ALG3 (Dol-P-Man:Man(5)GlcNAc(2)-PP-Dol alpha-1,3-mannosyltransferase) in Gallus gallus

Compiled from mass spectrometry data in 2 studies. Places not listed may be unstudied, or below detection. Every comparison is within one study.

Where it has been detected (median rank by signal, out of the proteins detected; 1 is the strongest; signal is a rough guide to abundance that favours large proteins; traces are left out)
• chondrogenic micromass culture  no. 3400 of 5900 (1 study)

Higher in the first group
• day 15 vs day 1 of chondrogenic culture [chondrogenic micromass cultures from chicken embryonic limb bud chondroprogenitor cells]: 1.6-fold (n=3)
• day 6 vs day 1 of chondrogenic culture [chondrogenic micromass cultures from chicken embryonic limb bud chondroprogenitor cells]: 1.5-fold (n=3)

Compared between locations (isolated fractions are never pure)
• migrasomes (collagen) vs cell body [Gallus gallus embryo cells]: 3.3-fold higher (n=3)